**Coq4 Ubiquinone biosynthesis protein COQ4 homolog, mitochondrial, Rattus norvegicus**

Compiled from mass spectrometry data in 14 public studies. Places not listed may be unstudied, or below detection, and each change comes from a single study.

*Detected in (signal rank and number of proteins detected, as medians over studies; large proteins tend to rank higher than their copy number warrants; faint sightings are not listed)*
kidney tubules | no. 1300 of 5900 (1 study)
glomerulus | no. 1800 of 6200 (1 study)
heart left ventricle | no. 1600 of 3600 (2 studies, 1600 to 1700)
kidney | no. 2800 of 7600 (2 studies, 2400 to 3300)
spinal cord | no. 2900 of 7100 (1 study)
heart | no. 2500 of 4600 (5 studies, 880 to 2800)
left ventricle | no. 3400 of 5400 (1 study)
right ventricle | no. 3600 of 5300 (1 study)
INS-1E cells | no. 5200 of 10000 (1 study)
hippocampus | no. 5700 of 8500 (2 studies, 5200 to 6200)

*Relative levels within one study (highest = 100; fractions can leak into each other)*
fractions of INS-1E cells: membranes 100, whole 47, nucleus 13

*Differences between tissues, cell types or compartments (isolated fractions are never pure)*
Rattus norvegicus INS-1E cells | membrane fraction vs total lysate | 1.8-fold higher (n=3)
Rattus norvegicus INS-1E cells | nucleus vs total lysate | 3.6-fold lower (n=3)
heart tissue of rats | left atrium vs left ventricle | 2.9-fold lower (n=3)
heart tissue of rats | right atrium vs right ventricle | 2.1-fold lower (n=3)